**Mitochondrial glycoprotein family protein (At4g31930) in Arabidopsis thaliana [AT4G31930]**

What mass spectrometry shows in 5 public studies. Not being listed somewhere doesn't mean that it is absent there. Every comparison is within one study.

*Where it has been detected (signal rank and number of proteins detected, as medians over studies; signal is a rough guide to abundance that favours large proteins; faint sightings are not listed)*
* whole plant | #3100 of 10000 (1 study)
* root | #3800 of 7300 (2 studies, 2700 to 4800)

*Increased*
* leaves of mature rosette of Arabidopsis thaliana; ciaf1-1 mutant vs wild type Col-0: 1.3-fold (n=2)

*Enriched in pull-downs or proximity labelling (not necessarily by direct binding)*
* streptavidin pull-downs of mitochondria from Arabidopsis thaliana root cell cultures; MTF BirA mitochondrial pull-down vs wild-type control pull-down: 2.3-fold (n=3)